## Os01g0924900, Os01g0924900 protein, Oryza sativa [Q5JKH1]

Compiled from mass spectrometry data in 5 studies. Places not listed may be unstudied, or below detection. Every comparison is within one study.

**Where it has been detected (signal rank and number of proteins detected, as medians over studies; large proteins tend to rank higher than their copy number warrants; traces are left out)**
- shoot — no. 1600 of 4300 (1 study)
- shoot (Oryza sativa with Rhizoctonia solani) — no. 1600 of 4300 (1 study)
- leaf — no. 2400 of 7700 (4 studies, 890 to 6400)
- seed — no. 2700 of 6000 (1 study)